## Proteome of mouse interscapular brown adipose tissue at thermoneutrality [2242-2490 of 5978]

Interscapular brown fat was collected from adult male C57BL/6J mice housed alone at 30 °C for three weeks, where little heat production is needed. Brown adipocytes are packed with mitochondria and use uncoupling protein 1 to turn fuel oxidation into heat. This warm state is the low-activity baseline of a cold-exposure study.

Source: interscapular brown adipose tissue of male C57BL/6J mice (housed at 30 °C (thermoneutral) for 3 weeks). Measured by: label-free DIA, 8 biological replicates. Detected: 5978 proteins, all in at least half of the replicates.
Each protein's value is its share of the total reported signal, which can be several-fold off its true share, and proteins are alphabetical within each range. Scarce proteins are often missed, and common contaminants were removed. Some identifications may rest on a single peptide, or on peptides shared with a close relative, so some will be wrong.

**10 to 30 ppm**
{"gene_name": "Aamdc", "protein": "Mth938 domain-containing protein"}
{"gene_name": "Abcb4", "protein": "Phosphatidylcholine translocator ABCB4"}
{"gene_name": "Abi1", "protein": "Abl interactor 1"}
{"gene_name": "Acsl5", "protein": "Long-chain-fatty-acid--CoA ligase 5"}
{"gene_name": "Actl6a", "protein": "Actin-like protein 6A"}
{"gene_name": "Actn2", "protein": "Alpha-actinin-2"}
{"gene_name": "Ado", "protein": "2-aminoethanethiol dioxygenase"}
{"gene_name": "Aga", "protein": "N(4)-(beta-N-acetylglucosaminyl)-L-asparaginase"}
{"gene_name": "Ahctf1", "protein": "Protein ELYS"}
{"gene_name": "Akr1c18", "protein": "Aldo-keto reductase family 1 member C18"}
{"gene_name": "Akt1s1", "protein": "Proline-rich AKT1 substrate 1"}
{"gene_name": "Aldh3b2", "protein": "Aldehyde dehydrogenase family 3 member B2"}
{"gene_name": "Amdhd2", "protein": "N-acetylglucosamine-6-phosphate deacetylase"}
{"gene_name": "Ampd2", "protein": "AMP deaminase 2"}
{"gene_name": "Ank1", "protein": "Ankyrin-1"}
{"gene_name": "Aox1", "protein": "Aldehyde oxidase 1"}
{"gene_name": "Ap2a1/Ap2a2", "protein": "AP-2 complex subunit alpha-1"}
{"gene_name": "Aplp2", "protein": "Amyloid beta precursor like protein 2"}
{"gene_name": "Arhgdib", "protein": "Rho GDP-dissociation inhibitor 2"}
{"gene_name": "Arhgef1", "protein": "Rho guanine nucleotide exchange factor 1"}
{"gene_name": "Armc10", "protein": "Armadillo repeat-containing protein 10"}
{"gene_name": "Atp5mg", "protein": "ATP synthase F(0) complex subunit g, mitochondrial"}
{"gene_name": "Atp6v1d", "protein": "V-type proton ATPase subunit D"}
{"gene_name": "Atxn2l", "protein": "Ataxin-2-like protein"}
{"gene_name": "Bin2/Bin1/Amph", "protein": "Bridging integrator 2"}
{"gene_name": "Bri3bp", "protein": "BRI3-binding protein"}
{"gene_name": "Btd", "protein": "Biotinidase"}
{"gene_name": "Bzw2", "protein": "eIF5-mimic protein 1"}
{"gene_name": "C4b", "protein": "Complement C4-B"}
{"gene_name": "C9", "protein": "Complement component C9"}
{"gene_name": "Capn1", "protein": "Calpain-1 catalytic subunit"}
{"gene_name": "Cars1", "protein": "Cysteine--tRNA ligase, cytoplasmic"}
{"gene_name": "Cbx1", "protein": "Chromobox protein homolog 1"}
{"gene_name": "Ccdc127", "protein": "Coiled-coil domain-containing protein 127"}
{"gene_name": "Cd14", "protein": "Monocyte differentiation antigen CD14"}
{"gene_name": "Cdkn2c", "protein": "Cyclin-dependent kinase 4 inhibitor C"}
{"gene_name": "Cdnf", "protein": "Cerebral dopamine neurotrophic factor"}
{"gene_name": "Cenpi", "protein": "Centromere protein I"}
{"gene_name": "Cgnl1", "protein": "Cingulin-like protein 1"}
{"gene_name": "Chd4", "protein": "Chromodomain-helicase-DNA-binding protein 4"}
{"gene_name": "Chmp3", "protein": "Charged multivesicular body protein 3"}
{"gene_name": "Cirbp", "protein": "Cold-inducible RNA-binding protein"}
{"gene_name": "Cnot3", "protein": "CCR4-NOT transcription complex subunit 3"}
{"gene_name": "Coa5", "protein": "Cytochrome c oxidase assembly factor 5"}
{"gene_name": "Commd3", "protein": "COMM domain-containing protein 3"}
{"gene_name": "Cops3", "protein": "COP9 signalosome complex subunit 3"}
{"gene_name": "Coq10b", "protein": "Coenzyme Q-binding protein COQ10 homolog B, mitochondrial"}
{"gene_name": "Coro1c", "protein": "Coronin-1C"}
{"gene_name": "Cox15", "protein": "Heme A synthase COX15"}
{"gene_name": "Crot", "protein": "Peroxisomal carnitine O-octanoyltransferase"}
{"gene_name": "Cryzl1", "protein": "Quinone oxidoreductase-like protein 1"}
{"gene_name": "Csde1", "protein": "Cold shock domain-containing protein E1"}
{"gene_name": "Cul1", "protein": "Cullin-1"}
{"gene_name": "Cul5", "protein": "Cullin-5"}
{"gene_name": "Cyfip1", "protein": "Cytoplasmic FMR1-interacting protein 1"}
{"gene_name": "Cyp27a1", "protein": "Sterol 26-hydroxylase, mitochondrial"}
{"gene_name": "Dab2", "protein": "Disabled homolog 2"}
{"gene_name": "Ddi2", "protein": "Protein DDI1 homolog 2"}
{"gene_name": "Decr2", "protein": "Peroxisomal 2,4-dienoyl-CoA reductase [(3E)-enoyl-CoA-producing]"}
{"gene_name": "Denr", "protein": "Density-regulated protein"}
{"gene_name": "Dhx15", "protein": "ATP-dependent RNA helicase DHX15"}
{"gene_name": "Dkc1", "protein": "H/ACA ribonucleoprotein complex subunit DKC1"}
{"gene_name": "Dmac1", "protein": "Distal membrane-arm assembly complex protein 1"}
{"gene_name": "Dnajb2", "protein": "DnaJ homolog subfamily B member 2"}
{"gene_name": "Dync1li2", "protein": "Cytoplasmic dynein 1 light intermediate chain 2"}
{"gene_name": "Ecpas", "protein": "Proteasome adapter and scaffold protein ECM29"}
{"gene_name": "Efhd1/Efhd2", "protein": "EF-hand domain-containing protein D1"}
{"gene_name": "Eif1a/Eif1ax", "protein": "Eukaryotic translation initiation factor 1A"}
{"gene_name": "Emc10", "protein": "ER membrane protein complex subunit 10"}
{"gene_name": "Emc4", "protein": "ER membrane protein complex subunit 4"}
{"gene_name": "Emc6", "protein": "ER membrane protein complex subunit 6"}
{"gene_name": "Emilin1", "protein": "EMILIN-1"}
{"gene_name": "Ensa", "protein": "Alpha-endosulfine"}
{"gene_name": "Epb42", "protein": "Protein 4.2"}
{"gene_name": "Eps15", "protein": "Epidermal growth factor receptor substrate 15"}
{"gene_name": "Erap1", "protein": "Endoplasmic reticulum aminopeptidase 1"}
{"gene_name": "F12", "protein": "Coagulation factor XII"}
{"gene_name": "Fam234a", "protein": "Protein FAM234A"}
{"gene_name": "Fbln5", "protein": "Fibulin-5"}
{"gene_name": "Fitm2", "protein": "Acyl-coenzyme A diphosphatase FITM2"}
{"gene_name": "Fkbp7", "protein": "Peptidyl-prolyl cis-trans isomerase FKBP7"}
{"gene_name": "Fkbp8", "protein": "Peptidyl-prolyl cis-trans isomerase FKBP8"}
{"gene_name": "Foxred1", "protein": "FAD-dependent oxidoreductase domain-containing protein 1"}
{"gene_name": "Gar1", "protein": "H/ACA ribonucleoprotein complex subunit 1"}
{"gene_name": "Gclc", "protein": "Glutamate--cysteine ligase catalytic subunit"}
{"gene_name": "Gpam", "protein": "Glycerol-3-phosphate acyltransferase 1, mitochondrial"}
{"gene_name": "Gpc4", "protein": "Glypican-4"}
{"gene_name": "Gps1", "protein": "COP9 signalosome complex subunit 1"}
{"gene_name": "Grb2", "protein": "Growth factor receptor-bound protein 2"}
{"gene_name": "Hax1", "protein": "HCLS1-associated protein X-1"}
{"gene_name": "Hdac1/Hdac2", "protein": "Histone deacetylase 1"}
{"gene_name": "Hdgfl3", "protein": "Hepatoma-derived growth factor-related protein 3"}
{"gene_name": "Hectd1", "protein": "E3 ubiquitin-protein ligase HECTD1"}
{"gene_name": "Hgs", "protein": "Hepatocyte growth factor-regulated tyrosine kinase substrate"}
{"gene_name": "Hmbs", "protein": "Porphobilinogen deaminase"}
{"gene_name": "Hmgn5", "protein": "High mobility group nucleosome-binding domain-containing protein 5"}
{"gene_name": "Hook3", "protein": "Protein Hook homolog 3"}
{"gene_name": "Hsbp1", "protein": "Heat shock factor-binding protein 1"}
{"gene_name": "Hspb8", "protein": "Heat shock protein beta-8"}
{"gene_name": "Hypk", "protein": "Huntingtin-interacting protein K"}
{"gene_name": "Icam2", "protein": "Intercellular adhesion molecule 2"}
{"gene_name": "Ifi35", "protein": "Interferon-induced 35 kDa protein homolog"}
{"gene_name": "Ifitm2/Ifitm3", "protein": "Interferon-induced transmembrane protein 2"}
{"gene_name": "Ipo7", "protein": "Importin-7"}
{"gene_name": "Itm2b", "protein": "Integral membrane protein 2B"}
{"gene_name": "Itpr1", "protein": "Inositol 1,4,5-trisphosphate-gated calcium channel ITPR1"}
{"gene_name": "Jpt1", "protein": "Jupiter microtubule associated homolog 1"}
{"gene_name": "Kank2", "protein": "KN motif and ankyrin repeat domain-containing protein 2"}
{"gene_name": "Kdsr", "protein": "3-ketodihydrosphingosine reductase"}
{"gene_name": "Klkb1", "protein": "Plasma kallikrein"}
{"gene_name": "Kpna3", "protein": "Importin subunit alpha-4"}
{"gene_name": "Kpna6/Kpna1", "protein": "Importin subunit alpha-7"}
{"gene_name": "Lsm12", "protein": "Protein LSM12"}
{"gene_name": "Lsm4", "protein": "U6 snRNA-associated Sm-like protein LSm4"}
{"gene_name": "Lsm6", "protein": "U6 snRNA-associated Sm-like protein LSm6"}
{"gene_name": "Lypla2", "protein": "Acyl-protein thioesterase 2"}
{"gene_name": "Map3k5", "protein": "Mitogen-activated protein kinase kinase kinase 5"}
{"gene_name": "Mapre3", "protein": "Microtubule-associated protein RP/EB family member 3"}
{"gene_name": "Mcur1", "protein": "Mitochondrial calcium uniporter regulator 1"}
{"gene_name": "Mfap2", "protein": "Microfibrillar-associated protein 2"}
{"gene_name": "Mmgt1", "protein": "ER membrane protein complex subunit 5"}
{"gene_name": "Mogs", "protein": "Mannosyl-oligosaccharide glucosidase"}
{"gene_name": "Mrpl57", "protein": "Large ribosomal subunit protein mL63"}
{"gene_name": "Mrps14", "protein": "Small ribosomal subunit protein uS14m"}
{"gene_name": "Mtg1", "protein": "Mitochondrial ribosome-associated GTPase 1"}
{"gene_name": "Mtpap", "protein": "Poly(A) RNA polymerase, mitochondrial"}
{"gene_name": "Mtus1", "protein": "Microtubule-associated tumor suppressor 1 homolog"}
{"gene_name": "Mup2", "protein": "Major urinary protein 2"}
{"gene_name": "Mup20", "protein": "Major urinary protein 20"}
{"gene_name": "Mup3", "protein": "Major urinary protein 3"}
{"gene_name": "Naga", "protein": "Alpha-N-acetylgalactosaminidase"}
{"gene_name": "Nagk", "protein": "N-acetyl-D-glucosamine kinase"}
{"gene_name": "Nasp", "protein": "Nuclear autoantigenic sperm protein"}
{"gene_name": "Ncstn", "protein": "Nicastrin"}
{"gene_name": "Necap2", "protein": "Adaptin ear-binding coat-associated protein 2"}
{"gene_name": "Negr1", "protein": "Neuronal growth regulator 1"}
{"gene_name": "Nfic/Nfix/Nfib/…", "protein": "Nuclear factor 1 C-type"}
{"gene_name": "Nhlrc2", "protein": "NHL repeat-containing protein 2"}
{"gene_name": "Nipsnap1", "protein": "Protein NipSnap homolog 1"}
{"gene_name": "Nolc1", "protein": "Nucleolar and coiled-body phosphoprotein 1"}
{"gene_name": "Nomo1", "protein": "BOS complex subunit NOMO1"}
{"gene_name": "Nploc4", "protein": "Nuclear protein localization protein 4 homolog"}
{"gene_name": "Nt5c3a", "protein": "Cytosolic 5'-nucleotidase 3A"}
{"gene_name": "Nudt6", "protein": "Nucleoside diphosphate-linked moiety X motif 6"}
{"gene_name": "Nup98", "protein": "Nuclear pore complex protein Nup98-Nup96"}
{"gene_name": "Oxr1", "protein": "Oxidation resistance protein 1"}
{"gene_name": "P01631", "protein": "Ig kappa chain V-II region 26-10"}
{"gene_name": "P01878", "protein": "Ig alpha chain C region"}
{"gene_name": "P06330", "protein": "Ig heavy chain V region AC38 205.12"}
{"gene_name": "Paox", "protein": "Peroxisomal N(1)-acetyl-spermine/spermidine oxidase"}
{"gene_name": "Parl", "protein": "Presenilin-associated rhomboid-like protein, mitochondrial"}
{"gene_name": "Pdcd10", "protein": "Programmed cell death protein 10"}
{"gene_name": "Pdpr", "protein": "Pyruvate dehydrogenase phosphatase regulatory subunit, mitochondrial"}
{"gene_name": "Pef1", "protein": "Peflin"}
{"gene_name": "Pf4", "protein": "Platelet factor 4"}
{"gene_name": "Pisd", "protein": "Phosphatidylserine decarboxylase proenzyme, mitochondrial"}
{"gene_name": "Pitpnb", "protein": "Phosphatidylinositol transfer protein beta isoform"}
{"gene_name": "Plbd1", "protein": "Phospholipase B-like 1"}
{"gene_name": "Polr2a", "protein": "DNA-directed RNA polymerase II subunit RPB1"}
{"gene_name": "Pon2", "protein": "Serum paraoxonase/arylesterase 2"}
{"gene_name": "Ppcs", "protein": "Phosphopantothenate--cysteine ligase"}
{"gene_name": "Ppic", "protein": "Peptidyl-prolyl cis-trans isomerase C"}
{"gene_name": "Ppme1", "protein": "Protein phosphatase methylesterase 1"}
{"gene_name": "Ppox", "protein": "Protoporphyrinogen oxidase"}
{"gene_name": "Ppp2r1b", "protein": "Serine/threonine-protein phosphatase 2A 65 kDa regulatory subunit A beta isoform"}
{"gene_name": "Ppp2r5e", "protein": "Serine/threonine-protein phosphatase 2A 56 kDa regulatory subunit epsilon isoform"}
{"gene_name": "Ppp6r3", "protein": "Serine/threonine-protein phosphatase 6 regulatory subunit 3"}
{"gene_name": "Preb", "protein": "Guanine nucleotide-exchange factor SEC12"}
{"gene_name": "Prkaa1", "protein": "5'-AMP-activated protein kinase catalytic subunit alpha-1"}
{"gene_name": "Prkab1", "protein": "5'-AMP-activated protein kinase subunit beta-1"}
{"gene_name": "Prpf19", "protein": "Pre-mRNA-processing factor 19"}
{"gene_name": "Prrc1", "protein": "Protein PRRC1"}
{"gene_name": "Psmb10", "protein": "Proteasome subunit beta type-10"}
{"gene_name": "Pym1", "protein": "Partner of Y14 and mago"}
{"gene_name": "Q9CRC3", "protein": "UPF0235 protein C15orf40 homolog"}
{"gene_name": "Rab3d/Rap1a/Rap1b", "protein": "Ras-related protein Rab-3D"}
{"gene_name": "Rap1b", "protein": "Ras-related protein Rap-1b"}
{"gene_name": "Rap1gds1", "protein": "Rap1 GTPase-GDP dissociation stimulator 1"}
{"gene_name": "Rars2", "protein": "Probable arginine--tRNA ligase, mitochondrial"}
{"gene_name": "Rasip1", "protein": "Ras-interacting protein 1"}
{"gene_name": "Rbm3", "protein": "RNA-binding protein 3"}
{"gene_name": "Rbm39", "protein": "RNA-binding protein 39"}
{"gene_name": "Rbms1", "protein": "RNA-binding motif, single-stranded-interacting protein 1"}
{"gene_name": "Recql5", "protein": "ATP-dependent DNA helicase Q5"}
{"gene_name": "Rer1", "protein": "Protein RER1"}
{"gene_name": "Rigi", "protein": "Antiviral innate immune response receptor RIG-I"}
{"gene_name": "Rnaset2a/Rnaset2b", "protein": "Ribonuclease T2-A"}
{"gene_name": "Rpap3", "protein": "RNA polymerase II-associated protein 3"}
{"gene_name": "Sap18", "protein": "Histone deacetylase complex subunit SAP18"}
{"gene_name": "Sbds", "protein": "Ribosome maturation protein SBDS"}
{"gene_name": "Sccpdh", "protein": "Saccharopine dehydrogenase-like oxidoreductase"}
{"gene_name": "Scrn3", "protein": "Secernin-3"}
{"gene_name": "Sdsl", "protein": "Serine dehydratase-like"}
{"gene_name": "Sec13", "protein": "Protein SEC13 homolog"}
{"gene_name": "Sec23a", "protein": "Protein transport protein Sec23A"}
{"gene_name": "Septin4", "protein": "Septin-4"}
{"gene_name": "Sf3a3", "protein": "Splicing factor 3A subunit 3"}
{"gene_name": "Sgce", "protein": "Epsilon-sarcoglycan"}
{"gene_name": "Sirt3", "protein": "NAD-dependent protein deacetylase sirtuin-3"}
{"gene_name": "Slain2", "protein": "SLAIN motif-containing protein 2"}
{"gene_name": "Slc25a10", "protein": "Mitochondrial dicarboxylate carrier"}
{"gene_name": "Slc25a31", "protein": "ADP/ATP translocase 4"}
{"gene_name": "Slc30a9", "protein": "Proton-coupled zinc antiporter SLC30A9, mitochondrial"}
{"gene_name": "Slc4a4", "protein": "Electrogenic sodium bicarbonate cotransporter 1"}
{"gene_name": "Slmap", "protein": "Sarcolemmal membrane-associated protein"}
{"gene_name": "Smap1", "protein": "Stromal membrane-associated protein 1"}
{"gene_name": "Smu1", "protein": "WD40 repeat-containing protein SMU1"}
{"gene_name": "Snf8", "protein": "Vacuolar-sorting protein SNF8"}
{"gene_name": "Snrpa1", "protein": "U2 small nuclear ribonucleoprotein A'"}
{"gene_name": "Snta1/Sntb2/Sntb1", "protein": "Alpha-1-syntrophin"}
{"gene_name": "Sntb1", "protein": "Beta-1-syntrophin"}
{"gene_name": "Snx1", "protein": "Sorting nexin-1"}
{"gene_name": "Sord", "protein": "Sorbitol dehydrogenase"}
{"gene_name": "Spcs2", "protein": "Signal peptidase complex subunit 2"}
{"gene_name": "Srrt", "protein": "Serrate RNA effector molecule homolog"}
{"gene_name": "Srsf6", "protein": "Serine/arginine-rich splicing factor 6"}
{"gene_name": "Srsf9", "protein": "Serine/arginine-rich splicing factor 9"}
{"gene_name": "Stam", "protein": "Signal transducing adapter molecule 1"}
{"gene_name": "Stt3a", "protein": "Dolichyl-diphosphooligosaccharide--protein glycosyltransferase subunit STT3A"}
{"gene_name": "Stx17", "protein": "Syntaxin-17"}
{"gene_name": "Tapbp", "protein": "Tapasin"}
{"gene_name": "Tars2", "protein": "Threonine--tRNA ligase, mitochondrial"}
{"gene_name": "Tatdn1", "protein": "Deoxyribonuclease TATDN1"}
{"gene_name": "Tcerg1", "protein": "Transcription elongation regulator 1"}
{"gene_name": "Tet1", "protein": "Methylcytosine dioxygenase TET1"}
{"gene_name": "Tfe3/Tfeb", "protein": "Transcription factor E3"}
{"gene_name": "Thbs1", "protein": "Thrombospondin-1"}
{"gene_name": "Thumpd1", "protein": "THUMP domain-containing protein 1"}
{"gene_name": "Thyn1", "protein": "Thymocyte nuclear protein 1"}
{"gene_name": "Tmbim6", "protein": "Bax inhibitor 1"}
{"gene_name": "Tmem256", "protein": "Transmembrane protein 256"}
{"gene_name": "Tmem79", "protein": "Transmembrane protein 79"}
{"gene_name": "Tpk1", "protein": "Thiamine pyrophosphokinase 1"}
{"gene_name": "Tpr", "protein": "Nucleoprotein TPR"}
{"gene_name": "Trappc1", "protein": "Trafficking protein particle complex subunit 1"}
{"gene_name": "Tuba1a", "protein": "Tubulin alpha-1A chain"}
{"gene_name": "Ube2r2", "protein": "Ubiquitin-conjugating enzyme E2 R2"}
{"gene_name": "Uchl5", "protein": "Ubiquitin carboxyl-terminal hydrolase isozyme L5"}
{"gene_name": "Ufd1", "protein": "Ubiquitin recognition factor in ER-associated degradation protein 1"}
{"gene_name": "Umps", "protein": "Uridine 5'-monophosphate synthase"}
{"gene_name": "Uqcc1", "protein": "Ubiquinol-cytochrome c reductase complex assembly factor 1"}
{"gene_name": "Uros", "protein": "Uroporphyrinogen-III synthase"}
{"gene_name": "Vars1", "protein": "Valine--tRNA ligase"}
{"gene_name": "Vars2", "protein": "Valine--tRNA ligase, mitochondrial"}
{"gene_name": "Vldlr", "protein": "Very low-density lipoprotein receptor"}
{"gene_name": "Vta1", "protein": "Vacuolar protein sorting-associated protein VTA1 homolog"}
{"gene_name": "Xpnpep3", "protein": "Xaa-Pro aminopeptidase 3"}
{"gene_name": "Ykt6", "protein": "Synaptobrevin homolog YKT6"}
{"gene_name": "Zc3h15", "protein": "Zinc finger CCCH domain-containing protein 15"}